Title: menG – Demethylmenaquinone methyltransferase in Bacillus subtilis

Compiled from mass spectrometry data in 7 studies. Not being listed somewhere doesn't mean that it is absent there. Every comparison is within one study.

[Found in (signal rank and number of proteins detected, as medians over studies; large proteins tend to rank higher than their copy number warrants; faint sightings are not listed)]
- pellicle biofilm | no. 1100 of 2500 (1 study)
- cultured cells | no. 930 of 1700 (5 studies, 740 to 1100)
- spores | no. 1200 of 1800 (1 study)

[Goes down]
- transition phase vs late exponential phase, (p)ppGpp0 ymcA double mutant, in Bacillus subtilis 168 cells grown in LB: 1.5x (n=4)
- 20 h vs 8 h of biofilm growth, in pellicle biofilm of Bacillus subtilis NCIB 3610: 2.5x (n=3)
- 32 h vs 8 h of biofilm growth, in pellicle biofilm of Bacillus subtilis NCIB 3610: 2.2x (n=3)